## Protein changes after 72 h of FGF10 in human T47D breast cancer cells

Wild-type T47D luminal breast cancer cells were grown with or without FGF10 for 72 hours, and whole-cell proteins were compared by label-free mass spectrometry. FGF10 signals mainly through FGFR2b and also binds FGFR1b.

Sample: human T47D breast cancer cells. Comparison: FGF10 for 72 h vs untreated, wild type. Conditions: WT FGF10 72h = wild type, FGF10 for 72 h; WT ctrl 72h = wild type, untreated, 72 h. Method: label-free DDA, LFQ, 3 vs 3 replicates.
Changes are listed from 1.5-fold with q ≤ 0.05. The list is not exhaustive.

Of 2173 proteins tested, 4 were higher and 11 lower in “WT FGF10 72h” than in “WT ctrl 72h”.

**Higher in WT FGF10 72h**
• Carbonic anhydrase-related protein (CA8) | 1.9-fold, 3/3 agree
• Regulator of microtubule dynamics protein 3 (RMDN3) | 1.8-fold, 3/3 agree
• Protein CutA (CUTA) | 1.6-fold, 3/3 agree
• Galectin-8 (LGALS8) | 1.6-fold, 3/3 agree

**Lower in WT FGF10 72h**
• Synaptophysin-like protein 1 (SYPL1) | 2.3-fold, 2/2 agree
• Scavenger receptor class B member 1 (SCARB1) | 2-fold, 2/2 agree
• Serine hydrolase RBBP9 (RBBP9) | 1.9-fold, 2/2 agree
• Cysteine-rich protein 2 (CRIP2) | 1.8-fold, 3/3 agree
• Na(+)/H(+) exchange regulatory cofactor NHE-RF3 (PDZK1/PDZK1P1) | 1.8-fold, 3/3 agree
• Protein tyrosine phosphatase type IVA 2 (PTP4A2/PTP4A1) | 1.7-fold, 3/3 agree
• EH domain-containing protein 1 (EHD1) | 1.6-fold, 3/3 agree
• Protein S100-A4 (S100A4) | 1.6-fold, 2/2 agree
• Clusterin (CLU) | 1.6-fold, 3/3 agree
• Zinc finger protein 185 (ZNF185) | 1.6-fold, 3/3 agree
• Destrin (DSTN) | 1.5-fold, 3/3 agree

Decreases outnumber increases. Among the proteins that fall are the HDL receptor SCARB1, the estrogen-responsive PDZK1 and clusterin, while CA8 and RMDN3 rise.